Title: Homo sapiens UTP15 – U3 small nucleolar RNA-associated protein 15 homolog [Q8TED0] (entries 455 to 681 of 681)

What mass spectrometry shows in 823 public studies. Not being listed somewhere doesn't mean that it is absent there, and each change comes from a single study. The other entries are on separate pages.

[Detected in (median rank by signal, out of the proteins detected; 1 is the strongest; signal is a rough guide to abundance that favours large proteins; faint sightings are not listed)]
- cultured adipocytes | no. 3600 of 6000 (1 study)
- liver | no. 3900 of 7000 (3 studies, 3500 to 4300)
- microglia | no. 4000 of 7200 (1 study)
- aortic smooth muscle cells | no. 3400 of 5300 (1 study)
- tonsil | no. 3400 of 5000 (1 study)
- pleura | no. 3500 of 5500 (1 study)
- retinal pigment epithelium | no. 4000 of 7100 (1 study)
- T47D cells | no. 3700 of 5900 (3 studies, 1100 to 3800)
- liver metastasis | no. 4000 of 7000 (1 study)
- colon mucosa | no. 3400 of 4900 (1 study)
- KURAMOCHI cells | no. 3500 of 5100 (1 study)
- colon organoids | no. 4200 of 7500 (1 study)
- iPSC-derived midbrain progenitor cells | no. 4000 of 6700 (1 study)
- colorectal tumor | no. 3900 of 6100 (3 studies, 2000 to 4200)
- SaOS-2 cells | no. 4100 of 7000 (1 study)
- craniopharyngioma | no. 3600 of 5300 (1 study)
- HFFF-TERT fibroblasts (Homo sapiens with human cytomegalovirus) | no. 3800 of 5800 (1 study)
- cardiac organoids | no. 4100 of 6600 (1 study)
- telencephalic organoids | no. 3900 of 5900 (1 study)
- testis | no. 3800 of 5700 (1 study)
- bone marrow mesenchymal stromal cells | no. 3900 of 5800 (1 study)
- intestinal epithelial cell monolayers | no. 3800 of 5500 (1 study)
- medulloblastoma | no. 4400 of 7200 (1 study)
- jejunal enteroids | no. 4300 of 6700 (1 study)
- KM12SM cells | no. 4400 of 6700 (1 study)
- brain | no. 4300 of 6300 (1 study)
- tumor | no. 4200 of 6200 (1 study)
- neural stem cells | no. 5000 of 8400 (2 studies, 3500 to 6400)
- choroid plexus organoids | no. 4300 of 6300 (1 study)
- prostate cancer organoids | no. 4600 of 7100 (1 study)
- cerebral organoids | no. 4600 of 6800 (5 studies, 1700 to 5100)
- skin tumor | no. 4500 of 6500 (1 study)
- placenta barrier model | no. 4700 of 7000 (1 study)
- prefrontal cortex | no. 5400 of 8500 (1 study)

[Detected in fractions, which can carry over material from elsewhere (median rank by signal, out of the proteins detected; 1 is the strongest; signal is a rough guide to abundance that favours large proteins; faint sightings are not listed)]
- NCI-H358 tumoroids, extracellular matrix extract | no. 210 of 2500 (1 study)
- HEK293 cells, chromatin | no. 300 of 4500 (1 study)
- HCT116 cells, nucleoli | no. 150 of 970 (1 study)
- HEK293 cells, Sarkosyl-soluble fraction | no. 310 of 3300 (1 study)
- Huh7 cells, nucleus | no. 400 of 4200 (1 study)
- H1299 cells, nuclear inclusions | no. 450 of 3300 (1 study)
- KBM-7 cells, chromatin | no. 530 of 3200 (1 study)
- keratinocytes, integrin adhesion complexes | no. 360 of 1500 (1 study)
- U2OS cells, chromatin | no. 570 of 3600 (2 studies, 260 to 870)
- RPE1 cells, chromatin | no. 650 of 4600 (1 study)
- iPSC-derived cardiac fibroblast matrix, decellularized extracellular matrix | no. 740 of 5700 (1 study)
- HCT116 cells, nucleus | no. 660 of 3500 (3 studies, 140 to 910)
- U2OS cells, nucleus | no. 450 of 1600 (1 study)
- foreskin fibroblasts, nucleus | no. 810 of 4500 (1 study)
- naive pluripotent stem cells, chromatin | no. 930 of 5600 (1 study)
- SU-DHL-5 cells, chromatin | no. 770 of 3400 (1 study)
- fibroblasts, nucleus (Homo sapiens with Murine respirovirus) | no. 1200 of 6600 (1 study)
- IMR-90 cells, insoluble fraction | no. 1300 of 7300 (1 study)
- fibroblasts, nucleus | no. 1300 of 6600 (1 study)
- NCI-H358 cells in decellularized lung scaffold, extracellular matrix extract (Homo sapiens with Rattus norvegicus) | no. 860 of 3000 (1 study)
- HEK293 cells, nucleoplasm | no. 950 of 3400 (1 study)
- MDA-MB-231 cells, nucleus | no. 1200 of 4600 (1 study)
- HEK293F cells, nucleus | no. 1400 of 5100 (1 study)
- metastatic melanoma tissue, extracellular vesicles | no. 1800 of 6000 (1 study)
- HEK293T cells, microsomes | no. 1900 of 6400 (1 study)
- engineered vascular tissue, ECM-enriched extract (guanidine) | no. 2100 of 7800 (1 study)
- glioblastoma cells, mitochondria-associated membranes | no. 2200 of 7500 (1 study)

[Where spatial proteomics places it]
- nucleus | U2OS cells, NCI-H1568 cells, NCI-H1975 cells, NCI-H2009 cells, NCI-H727 cells, Flp-In 293 cells, SGBS preadipocytes, CFBE41o- cells
- nucleus, including nucleolus | HCC827 cells, MCF7 cells, NCI-H322 cells, U251 cells

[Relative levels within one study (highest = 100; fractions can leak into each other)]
- hepatic stellate cells 100, liver sinusoidal endothelial cells 52, Kupffer cells 27, hepatocytes 7
- induced pluripotent stem cells 100, embryoid bodies 71, foreskin fibroblasts 57
- HEL92.1.7 cells 100, SD-1 cells 85, SIG-M5 cells 84, ME-1 cells 82, down to Mono-Mac-6 cells 37
- KYSE-270 cells 100, SU.86.86 cells 96, TT cells 33, COR-L24 cells 25
- induced pluripotent stem cells 100, iPSC-derived endothelial cells 21, HUVEC 17
- HCT116 cells 100, U2OS cells 80, HEK293T cells 78, RPE1 cells 53
- HepG2 cells 100, PLC/PRF/5 cells 91, HLE cells 91, HuH-6 cells 77, down to SNU-387 cells 22
- Panc 10.05 cells 100, MIA PaCa-2 cells 99, PANC-1 cells 96, AsPC-1 cells 71, down to SW1990 cells 48
- HepG2 cells 100, PLC/PRF/5 cells 91, HLE cells 91, Huh-6 cells 77, down to SNU-387 cells 22
- GIN28 cells 100, astrocytes 89, GIN8 cells 73, GIN31 cells 45
- ES-2 cells 100, A2780 cells 93, IGROV1 cells 75, NIH:OVCAR-3 cells 74, down to KURAMOCHI cells 28
- fractions of neural stem cells: nucleus 100, whole 18, cytosol 13
- fractions of HEK293T cells: REEP5-positive ER membrane vesicles 100, microsomes 97, whole 51
- fractions of MDA-MB-231 cells: small extracellular vesicles 100, large extracellular vesicles 65, blebbisomes 60, motile vesicles 34

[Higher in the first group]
- human A549 lung carcinoma cells | PRDX6 knockdown vs control siRNA, both with 4 Gy ionizing radiation | 1.5-fold (n=3)
- primary B cells isolated from human peripheral blood and cultured | EBV infection (2 days) vs uninfected | 2-fold (n=3)
- primary B cells isolated from human peripheral blood and cultured | EBV infection (4 days) vs uninfected | 1.9-fold (n=3)
- primary B cells isolated from human peripheral blood and cultured | EBV infection (7 days) vs uninfected | 1.6-fold (n=3)
- primary B cells isolated from human peripheral blood and cultured | EBV infection (14 days) vs uninfected | 1.4-fold (n=3)
- surgically resected breast tissue from patients with triple-negative breast cancer | triple-negative breast tumor vs matched adjacent non-tumor tissue | 1.5-fold (n=9)
- primary chronic lymphocytic leukemia B cells from peripheral blood of patients, cultured ex vivo | 48 h after BCR stimulation vs before stimulation | 1.7-fold (n=6)
- extracellular vesicles isolated from the interstitium of human colon tissue | colon tumour vs non-tumour mucosa | 3.9-fold (n=10)
- colon tissue from colorectal cancer patients | colorectal cancer tumor vs adjacent normal tissue | 1.5-fold (n=45)
- human cultured cells | cysteine vs untreated | 1.7-fold (n=3)
- laser-microdissected epithelial cells from human fallopian tube lesions and high-grade serous carcinoma | STIL vs FOXJ1-negative epithelium | 1.6-fold (n=8)
- laser-microdissected epithelial cells from human fallopian tube lesions and high-grade serous carcinoma | invasive carcinoma vs FOXJ1-negative epithelium | 2.1-fold (n=6)
- human HEK293T cells | MG132 vs DMSO in cysteine-free medium | 1.6-fold (n=4)
- human HFF-1 foreskin fibroblasts | HCMV infection (72 h) vs mock, in wild-type cells | 1.6-fold (n=4)
- human HFF-1 foreskin fibroblasts | HCMV infection (72 h) vs mock, in ZAP knockout cells | 2-fold (n=4)
- human HMC3 microglial cells | narciclasine (24 h) vs DMSO | 1.6-fold (n=3)
- human Huh7 hepatoma cells | MERS-CoV infection (24 h) vs mock | 1.3-fold (n=3)
- human Huh7.5 hepatoma cells transduced with lentivirus | Zika virus infection vs mock, in empty-vector control cells | 2.3-fold (n=4)
- human induced pluripotent stem cells 201B7 vs human dermal fibroblasts HDF1388 in culture | iPSC 201B7 vs parental dermal fibroblasts | 2.6-fold (n=3)
- immune cell-depleted cell pellets (tumor, hepatocyte and stromal cells) from liver tissue of patients with hepatocellular carcinoma | hepatocellular carcinoma tumor vs adjacent non-tumorous liver | 1.9-fold (n=29)
- IL-2 expanded human MAIT cells isolated from blood and cultured | stimulation (anti-CD3/CD28, IL-12, IL-18, 18 h) vs IL-2 only | 1.8-fold (n=4)
- human MDA-MB-231 triple-negative breast cancer cells | radioresistant vs parental (radiosensitive) | 2.3-fold (n=3)
- laser-microdissected cells from formalin-fixed prostate tissue of a patient with signet ring cell carcinoma | signet ring carcinoma cells vs non-cancerous epithelial cells | 2-fold (n=3)
- human induced pluripotent stem cell-derived retinal pigment epithelium monolayers | 12 h after enzymatic dissociation vs undissociated monolayer | 1.6-fold (n=3)
- human induced pluripotent stem cell-derived retinal pigment epithelium monolayers | 48 h after enzymatic dissociation vs undissociated monolayer | 1.8-fold (n=3)
- human SW620 colorectal cancer cells | oxaliplatin vs untreated, both with OGT knockdown | 2-fold (n=3)
- PMA-differentiated human THP-1 macrophages | MVA infection (12 h) vs mock-infected (12 h) | 1.4-fold (n=2)
- PMA-differentiated human THP-1 macrophages | MVA infection with cytosine arabinoside (12 h) vs mock-infected (12 h) | 1.4-fold (n=2)
- human UM-Chor1 chordoma cells expressing Cas9 | TBXT-inhibiting DARPin D4 vs control DARPin E3_5, both with non-targeting sgRNA | 1.9-fold (n=3)

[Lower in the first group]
- human A375 melanoma cells | vemurafenib (24 h) vs untreated | 1.5-fold (n=3)
- human ASC/TERT1 adipose-derived mesenchymal stem cells carrying an empty vector | osteogenic induction for 14 days vs growth medium (day 0), mock control cells | 1.7-fold (n=3)
- human cerebral organoids derived from stem cells | day 43 vs day 0 of differentiation | 1.8-fold (n=4)
- human cerebral organoids derived from stem cells | day 70 vs day 0 of differentiation | 2.5-fold (n=4)
- human cerebral organoids derived from stem cells | day 120 vs day 0 of differentiation | 2.7-fold (n=4)
- 10-week cortical organoids differentiated from human induced pluripotent stem cells vs human induced pluripotent stem cells (UCLiOO017-A-1 line) | cortical organoids (IDMA medium) vs undifferentiated iPSCs | 10-fold (n=3)
- 10-week cortical organoids differentiated from human induced pluripotent stem cells vs human induced pluripotent stem cells (UCLiOO017-A-1 line) | cortical organoids (BrainPhys medium) vs undifferentiated iPSCs | 12-fold (n=3)
- cultured human cells | STM METTL3 inhibitor vs DMSO | 1.5-fold (n=4)
- normal human dermal fibroblasts cultured in vitro | conversion into adipocyte-like cells vs non-converted fibroblasts | 2.6-fold (n=6)
- human neural stem cells differentiated in culture for 14 days vs human neural stem cells in culture | 14 days of differentiation (PBS) vs undifferentiated | 2.4-fold (n=3)
- embryoid bodies differentiated from human hi12 iPSCs vs human hi12 induced pluripotent stem cells | embryoid bodies vs iPSCs | 1.4-fold (n=3)
- embryoid bodies differentiated from human H9 embryonic stem cells vs human H9 embryonic stem cells | embryoid body differentiation vs undifferentiated stem cells | 1.4-fold (n=3)
- embryoid bodies differentiated from human HS980 embryonic stem cells vs human HS980 embryonic stem cells | embryoid body differentiation vs undifferentiated stem cells | 1.5-fold (n=3)
- human EW-7 Ewing sarcoma cells with doxycycline-inducible EWSR1-FLI1 shRNA | doxycycline-induced EWSR1-FLI1 knockdown vs untreated | 1.5-fold (n=3)
- human HCC827 lung adenocarcinoma cells | gefitinib-resistant HCC827/GR vs parental HCC827 | 1.7-fold (n=3)
- human HEK293T cells | chronic heat stress 39 °C for 4 days vs 37 °C, Hsp90α knockout | 1.9-fold (n=3)
- human HEK293T cells | chronic heat stress 39 °C for 4 days vs 37 °C, Hsp90β knockout | 1.8-fold (n=3)
- human induced pluripotent stem cells undergoing hepatogenic differentiation | day 12 of hepatogenic differentiation vs day 0 undifferentiated | 4.1-fold (n=4)
- human HT-29 colorectal adenocarcinoma cells | 25 µM mitragynine (24 h) vs DMSO vehicle | 2-fold (n=5)
- human HT-29 colorectal adenocarcinoma cells | 50 µM mitragynine (24 h) vs DMSO vehicle | 1.6-fold (n=5)
- human Huh7.5 hepatoma cells transduced with lentivirus | dengue virus 2 infection vs mock, in empty-vector control cells | 2.7-fold (n=5)
- human imBMEP-A immortalized bone marrow erythroid progenitor cells | day 7 vs day 0 of differentiation | 9.8-fold (n=8)
- proliferative early-passage human IMR90 lung fibroblasts | DMAG-17 (3 days) vs untreated | 1.8-fold (n=3)
- induced hepatocytes differentiated from human iPSCs in culture vs human induced pluripotent stem cells | induced hepatocytes vs iPSCs, both control | 1.6-fold (n=5)
- human hiPSC-derived Ngn2-induced neurons vs human hiPSCs | Ngn2-induced neurons (18 days) vs hiPSCs | 4.4-fold (n=2)
- human iPSC-derived NGN2-induced glutamatergic neurons | differentiation time point 10 vs time point 1 | 2.4-fold (n=2)
- H9 human embryonic stem cells differentiating into induced neurons by NGN2 induction | day 1 vs day 0 of neuronal differentiation | 2-fold (n=2)
- H9 human embryonic stem cells differentiating into induced neurons by NGN2 induction | day 2 vs day 0 of neuronal differentiation | 3.1-fold (n=2)
- H9 human embryonic stem cells differentiating into induced neurons by NGN2 induction | day 4 vs day 0 of neuronal differentiation | 3.5-fold (n=2)
- H9 human embryonic stem cells differentiating into induced neurons by NGN2 induction | day 6 vs day 0 of neuronal differentiation | 4.4-fold (n=2); this study has 3 more such comparisons
- human iPSC-derived cells carrying doxycycline-inducible NGN2, cultured feeder-free | day 7 of neuronal induction vs undifferentiated iPSCs | 2.5-fold (n=3)
- human iPSC-derived cells carrying doxycycline-inducible NGN2, cultured feeder-free | day 14 of neuronal induction vs undifferentiated iPSCs | 2.5-fold (n=3)
- human iPSC-derived cardiomyocytes | day 60 vs day 5 of maturation, cTnC D65A mutant | 2.5-fold (n=3)
- human iPSC-derived endothelial cells vs human induced pluripotent stem cells | iPSC-derived endothelial cells (day 21) vs undifferentiated iPSCs | 3.7-fold (n=3)
- human induced pluripotent stem cells differentiated into keratinocytes in culture | day 17 of differentiation vs day 0 | 3-fold (n=5)
- human KOLF2.1J iPSCs differentiated into neurons in culture | day 7 of neuronal differentiation vs undifferentiated iPSCs | 2.3-fold (n=5)
- human KOLF2.1J iPSCs differentiated into neurons in culture | day 10 of neuronal differentiation vs undifferentiated iPSCs | 3.9-fold (n=5)
- human KOLF2.1J iPSCs differentiated into neurons in culture | day 14 of neuronal differentiation vs undifferentiated iPSCs | 4.5-fold (n=5)
- human KOLF2.1J iPSCs differentiated into neurons in culture | day 21 of neuronal differentiation vs undifferentiated iPSCs | 4.1-fold (n=5)
- human KOLF2.1J iPSCs differentiated into neurons in culture | day 28 of neuronal differentiation vs undifferentiated iPSCs | 6.7-fold (n=5)
- human NGN3-inducible iPSC-derived neurons (NGN3m line) differentiated in culture | day 3 vs day 0 of doxycycline-induced NGN3 differentiation | 1.7-fold (n=3)
- human Ff-I01 iPSCs differentiated into hepatocyte-like cells in 2D culture | day 11 of differentiation vs day 0 iPSCs | 1.5-fold (n=3)
- human Ff-I01 iPSCs differentiated into hepatocyte-like cells in 2D culture | day 13 of differentiation vs day 0 iPSCs | 1.8-fold (n=3)
- human Ff-I01 iPSCs differentiated into hepatocyte-like cells in 2D culture | day 17 of differentiation vs day 0 iPSCs | 2.4-fold (n=2)
- human Ff-I01 iPSCs differentiated into hepatocyte-like cells in 2D culture | day 21 of differentiation vs day 0 iPSCs | 3-fold (n=3)
- human jejunal enteroids derived from adult stem cells | apical-out suspension culture vs Matrigel culture, both in differentiation medium for 6 days | 4-fold (n=4)
- human LNCaP cells grown in charcoal-stripped serum medium | 10 nM R1881 vs ethanol vehicle | 1.5-fold (n=3)
- human LUHMES cells differentiated towards neurons in culture | day 15 of differentiation vs day 0, wild type | 3.6-fold (n=3)
- human MCF10A cells | TGF-β1 (10 days) vs untreated | 1.4-fold (n=2)
- human MCF7 breast cancer cells | long-term estrogen-deprived (LTED) vs parental, both serum-starved and unstimulated | 1.6-fold (n=3)
- human MCF7 breast cancer cells | long-term estrogen-deprived (LTED) cells in their own estrogen-free medium vs parental cells in normal medium | 2.1-fold (n=3)
- human MCF7 breast cancer cells | long-term estrogen deprivation vs parental regular medium | 1.9-fold (n=3)
- human MDA-MB-231 breast cancer cells | palbociclib (7 days) vs DMSO, in serum-containing medium | 2.4-fold (n=2)
- human MDA-MB-231 breast cancer cells | palbociclib (7 days) vs DMSO, serum-free medium for the last 24 h | 1.9-fold (n=3)
- human MO3.13 oligodendroglial cell line | PMA (96 h) vs untreated | 1.6-fold (n=3)
- primary human myotubes differentiated in culture from skeletal muscle myoblasts in serum-free medium | IGF1 supplementation vs none, day 7 of differentiation | 2.4-fold (n=4)
- primary human myotubes differentiated in culture from skeletal muscle myoblasts in serum-free medium | IGF1 supplementation vs none, day 8 of differentiation | 3.7-fold (n=4)
- primary human myotubes differentiated in culture from skeletal muscle myoblasts in serum-free medium | day 10 vs day 1 of differentiation, without IGF1 | 2.4-fold (n=4)
- 3D neural stem cell spheroids derived from human SBAD2 iPSCs by neural induction vs human SBAD2 induced pluripotent stem cells | day 21 neural stem cells vs day 0 iPSCs | quantified only in hiPSC D0 (n=5)
- human PC3 prostate cancer cells vs human RWPE-1 benign prostate epithelial cells | PC3 prostate cancer cells vs benign RWPE-1 cells, both in MEM | 1.8-fold (n=3)
- human ReNcell neural stem cells differentiated into neurons | day 3 vs day 0 of neuronal induction, 2D culture | 1.8-fold (n=2)
- human ReNcell neural stem cells differentiated into neurons | day 8 vs day 0 of neuronal induction, 2D culture | 2.6-fold (n=2)
- human ReNcell neural stem cells differentiated into neurons | day 18 vs day 0 of neuronal induction, 2D culture | 2.1-fold (n=2)
- human ReNcell neural stem cells differentiated into neurons | day 3 vs day 0 of neuronal induction, 3D culture | 1.6-fold (n=2); this study has 2 more such comparisons
- human RPE1 cells arrested in G1 with palbociclib | palbociclib alone (enlarged) vs palbociclib plus Torin1 for 6 days | 1.3-fold (n=3)
- human SH-SY5Y neuroblastoma cells | retinoic acid (7 days) vs vehicle | 2.3-fold (n=3)
- human SH-SY5Y neuroblastoma cells | differentiated vs undifferentiated, wild type | 1.6-fold (n=3)
- human pluripotent stem cells differentiating into cerebral organoids | 8 days vs 0 min of differentiation | 1.4-fold (n=4)
- human U251 glioblastoma cells | 10 µM L41 (72 h) vs untreated | 1.5-fold (n=3)
- human WI-38 fibroblast cells | aging vs control | 1.9-fold

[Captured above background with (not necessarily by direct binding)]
- GFP pull-downs from chromatin-enriched fractions of human cells | GFP-ELOF1 pull-down vs GFP alone, untreated | quantified only in ELOF1 (n=4)
- GFP pull-downs from chromatin-enriched fractions of human cells | GFP-ELOF1 pull-down vs GFP alone, after UV | quantified only in ELOF1 UV (n=4)
- GFP pull-downs from chromatin-enriched fractions of human cells | mutant GFP-ELOF1 pull-down vs GFP alone, untreated | quantified only in ELOF1 mutant (n=4)
- GFP pull-downs from chromatin-enriched fractions of human cells | mutant GFP-ELOF1 pull-down vs GFP alone, after UV | quantified only in ELOF1 mutant UV (n=4)
- anti-CK1α immunoprecipitates from human cultured cells | wild-type (2 h) CK1α pull-down vs CK1α knockout | 2.2-fold (n=4)
- streptavidin pull-downs from human cultured cells expressing BirA*-Flag fusions | PHB2-BirA*-Flag pull-down vs BirA*-Flag alone | 5.8-fold (n=3)
- engineered vascular tissues (fibrin-based 3D hydrogels) from primary human aortic smooth muscle cells, deglycosylated | guanidine-extracted ECM-enriched fraction vs tissue lysis buffer soluble fraction | 8-fold (n=7)
- streptavidin pull-downs of BioID-labelled proteins from human Flp-In T-REx 293 cells | PIH1D1 BioID vs EGFP BioID, with FBS | quantified only in PIH1D1 FBS (n=3)
- streptavidin pull-downs of BioID-labelled proteins from human Flp-In T-REx 293 cells | UXT BioID vs EGFP BioID, with FBS | quantified only in UXT FBS (n=3)
- tagged-bait pull-downs from human Flp-In T-REx 293 cells | ADAR1 p110 wild-type bait vs GFP control bait, no interferon | quantified only in p110 WT untreated (n=3)
- tagged-bait pull-downs from human Flp-In T-REx 293 cells | ADAR1 p150 wild-type bait vs GFP control bait, no interferon | quantified only in p150 WT untreated (n=2)
- UV-crosslinked human HCT116 cells, RNA-crosslinked proteins released by targeted RNase H digestion | RNase H digestion of full-length 45S rRNA vs no RNase H | 4.8-fold (n=4)
- UV-crosslinked human HCT116 cells, RNA-crosslinked proteins released by targeted RNase H digestion | RNase H digestion of 5' ETS of 45S rRNA vs no RNase H | 3.4-fold (n=5)
- anti-GFP pull-downs from human HCT116 cells | UTP4-GFP pull-down vs control | 20-fold (n=3)
- streptavidin pull-downs from human HCT116 cells | RPN11-biotin pull-down vs untagged wild-type control, not crosslinked | quantified only in RPN11 bait (n=2)
- anti-Strep pull-downs from human HEK293 Flp-In T-REx cells inducibly expressing SH-tagged bait | SH-SZT2 pull-down (starved) vs SH-GFP pull-down | 22-fold (n=6)
- APEX2 proximity-labelling streptavidin pull-downs from human HEK293 Flp-In T-REx cells | APEX2-ULK1 vs APEX2 alone, both with FIP200 siRNA | 3.2-fold (n=3)
- pull-downs from the nuclear fraction of DSP-crosslinked human HEK293-F cells | anti-CCT3 IP vs mock IgG IP, nuclear fraction | quantified only in nucleus CCT3 (n=4)
- Strep-Tactin pull-downs from human HEK293T cell lysate | H1.2 pull-down vs empty beads | quantified only in H1.2 (n=3)
- Strep-tag pull-downs from human HEK293T cell lysate with recombinant H1.2 bait vs Strep-tag pull-downs from human HEK293T cell lysate with no bait protein | H1.2 pull-down vs beads only | quantified only in H1.2 wild-type (n=3)
- anti-GFP chromatin pull-downs from human HEK293T cells with doxycycline-induced GFP-tagged protein | ZBTB7A-GFP pull-down vs GFP alone | quantified only in ZBTB7A-GFP (n=2)
- anti-GFP pull-downs from human HEK293T cells transiently expressing GFP-fusion proteins | GFP-TRIB3 C-terminal deletion pull-down vs GFP alone | quantified only in TRIB3 dC (n=3)
- anti-GFP pull-downs from human MDA-MB-231 breast cancer cells stably expressing GFP or GFP-PRICKLE1 | GFP-PRICKLE1 pull-down vs GFP alone | quantified only in GFP-PRICKLE1 (n=2)
- human Group 3 medulloblastoma cells | NDP52 IP vs control IP, both irradiated | quantified only in NDP52 IP irradiated (n=3)
- BioID proximity-labelled proteins from human T-REx HEK293 cells | Env BioID vs negative control | 9.5-fold (n=4)
- BioID proximity-labelled proteins from human T-REx HEK293 cells | NS2A BioID vs negative control | 13-fold (n=3)
- BioID proximity-labelled proteins from human T-REx HEK293 cells | NS2B BioID vs negative control | 14-fold (n=4)
- BioID proximity-labelled proteins from human T-REx HEK293 cells | NS4A BioID vs negative control | 7.4-fold (n=4); this study has 3 more such comparisons

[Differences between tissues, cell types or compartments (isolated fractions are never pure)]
- Homo sapiens | cancer-associated fibroblasts vs cancer cell lines | 1.9-fold lower (n=3)
- Homo sapiens CD4+ T cells | nucleus vs cytosol, resting cells | 6.8-fold higher (n=3)
- Homo sapiens cultured cells | nucleus vs cytoplasm in mock-infected cells | 230-fold higher (n=4)
- Homo sapiens | cultured fibroblasts vs cultured keratinocytes | 2.8-fold lower (n=5)
- Homo sapiens | fibroblasts vs iPSCs | 1.8-fold lower (n=3)
- Homo sapiens | foreskin fibroblasts vs H9 embryonic stem cells | 1.5-fold lower (n=3)
- Homo sapiens | foreskin fibroblasts vs HS980 embryonic stem cells | 1.6-fold lower (n=3)
- Homo sapiens HEK293F cells | nuclear fraction vs cytoplasmic fraction | 10-fold higher (n=4)
- human HEK293T cells expressing cleavable epitope-tagged REEP5 | microsomes vs cell lysate | 1.8-fold higher (n=3)
- Homo sapiens | hepatic stellate cells vs hepatocytes | 11-fold higher (n=3)
- Homo sapiens | HepG2 cells vs PH5CH hepatocytes | 2.2-fold higher (n=3)
- Homo sapiens | HLE cells vs PH5CH hepatocytes | 2.1-fold higher (n=3)
- Homo sapiens | HT-29 cells vs iPSCs | 1.4-fold lower (n=3)
- Homo sapiens | HUVECs vs iPSCs | 4.3-fold lower (n=3)
- Homo sapiens | KURAMOCHI vs OVSAHO cells | 2.1-fold lower (n=6)
- Homo sapiens | KURAMOCHI vs NIHOVCAR3 cells | 2.6-fold lower (n=6)
- sorted cells of the IDH1-mutant astrocytoma-derived line LGG275 after growth factor withdrawal | CD44-negative GLAST-negative oligodendrocyte-like cells vs CD44-positive GLAST-positive astrocyte-like cells | 1.6-fold higher (n=3)
- Homo sapiens | liver sinusoidal endothelial cells vs hepatocytes | 5.7-fold higher (n=3)
- extracellular vesicles from human MDA-MB-231 breast cancer cells | MoVes vs small EVs | 2.8-fold lower (n=3)
- human neural stem cells | nucleus vs whole cell input | 5.4-fold higher (n=4)
- human neural stem cells | nucleus vs cytosol | 7.5-fold higher (n=4)

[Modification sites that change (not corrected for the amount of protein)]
- K174 acetylation (Q8TED0): human HAP1 cells | HDAC3 knockout with catalytically inactive HDAC3 vs wild type | 1.5-fold higher (n=3)
- K74 acetylation (Q8TED0): human HAP1 cells | HDAC3 knockout with catalytically inactive HDAC3 vs wild type | 1.4-fold higher (n=3)